## Bos taurus RIPOR family member 3 (RIPOR3)

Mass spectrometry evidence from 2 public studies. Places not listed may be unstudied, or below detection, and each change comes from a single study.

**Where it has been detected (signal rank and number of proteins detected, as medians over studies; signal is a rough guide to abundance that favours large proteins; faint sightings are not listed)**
  MDBK cells (Bos taurus with Caprine alphaherpesvirus 1): rank 1100 of 3100 (1 study)
  MDBK cells: rank 1400 of 3100 (1 study)
  kidney: rank 2400 of 5200 (1 study)